== Danio rerio abcf1 ATP-binding cassette, sub-family F (GCN20), member 1 ==

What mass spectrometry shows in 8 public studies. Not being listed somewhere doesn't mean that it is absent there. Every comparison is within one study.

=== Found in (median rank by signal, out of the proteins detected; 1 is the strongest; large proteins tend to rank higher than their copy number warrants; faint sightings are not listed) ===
  larval trunk  no. 240 of 5700 (1 study)
  embryo  no. 330 of 3800 (1 study)
  PAC2 cells  no. 790 of 6400 (1 study)
  ventricle  no. 1100 of 5000 (1 study)
  atrium  no. 1100 of 5300 (1 study)
  larva  no. 1700 of 6000 (1 study)
  liver  no. 2100 of 5200 (1 study)
  sperm  no. 2100 of 4700 (1 study)

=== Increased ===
  eif2b3 knockout vs wild type, in deyolked whole zebrafish larvae: 1.4x (n=3)